## PBANKA_0938400 endoplasmic reticulum-resident calcium binding protein, putative in Plasmodium berghei

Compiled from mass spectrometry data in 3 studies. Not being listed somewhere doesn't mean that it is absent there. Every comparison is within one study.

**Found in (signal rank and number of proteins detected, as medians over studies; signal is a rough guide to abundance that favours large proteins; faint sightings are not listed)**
* schizonts: no. 8 of 1800 (1 study)
* zygotes: no. 21 of 1200 (1 study)
* salivary gland (Anopheles gambiae with Plasmodium berghei): no. 980 of 3000 (1 study)

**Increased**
* Plasmodium berghei infection vs uninfected, in salivary glands of adult female Anopheles gambiae mosquitoes: quantified only in P. berghei infected (n=3)